Title: Gallus gallus WDR77, Methylosome protein WDR77

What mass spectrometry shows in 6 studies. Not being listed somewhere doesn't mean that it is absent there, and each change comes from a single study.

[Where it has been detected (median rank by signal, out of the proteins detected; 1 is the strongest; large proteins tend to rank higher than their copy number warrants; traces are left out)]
midbrain	#360 of 5800 (1 study)
DT40 cells	#600 of 5100 (2 studies, 540 to 660)
brain	#1300 of 6300 (1 study)
bursa of Fabricius (Gallus gallus with Reticuloendotheliosis virus)	#2100 of 5600 (1 study)
liver	#2100 of 5300 (1 study)

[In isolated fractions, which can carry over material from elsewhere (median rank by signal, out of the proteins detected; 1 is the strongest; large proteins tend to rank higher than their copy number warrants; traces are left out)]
DT40 cells, chromatin	#1300 of 5700 (1 study)